**Drosophila melanogaster CG6891 – CG6891, isoform A [Q9VWQ7]**

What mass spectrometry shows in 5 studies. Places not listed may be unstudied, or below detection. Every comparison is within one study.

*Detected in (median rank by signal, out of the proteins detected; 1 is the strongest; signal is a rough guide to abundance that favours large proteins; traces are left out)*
midgut: no. 120 of 1400 (1 study)
S2R+ cells: no. 510 of 4200 (1 study)
whole body: no. 1700 of 3100 (1 study)

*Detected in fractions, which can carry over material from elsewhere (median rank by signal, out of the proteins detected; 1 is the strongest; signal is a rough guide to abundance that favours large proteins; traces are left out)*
S2 cells, lipid droplets: no. 930 of 4100 (1 study)

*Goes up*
salm knockdown vs wild type [indirect flight muscles of adult Drosophila melanogaster]: 2.4× (n=2)